Arabidopsis thaliana At1g80500, Trafficking protein particle complex subunit 2 [AT1G80500]

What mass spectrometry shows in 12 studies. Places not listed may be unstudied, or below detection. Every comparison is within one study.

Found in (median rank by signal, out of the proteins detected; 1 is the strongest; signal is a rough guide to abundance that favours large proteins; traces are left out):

  root: rank 2100 of 7100 (2 studies, 980 to 3200)
  dry seed: rank 1900 of 2800 (1 study)
  whole plant: rank 2700 of 4800 (4 studies, 2400 to 3800)
  leaf epidermis: rank 2400 of 3700 (1 study)
  seedling: rank 3300 of 6100 (3 studies, 3000 to 3500)

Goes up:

  seedlings of Arabidopsis thaliana Col-0 | 150 mM NaCl for 2 days vs untreated, in Col-0 | 3.2× (n=3)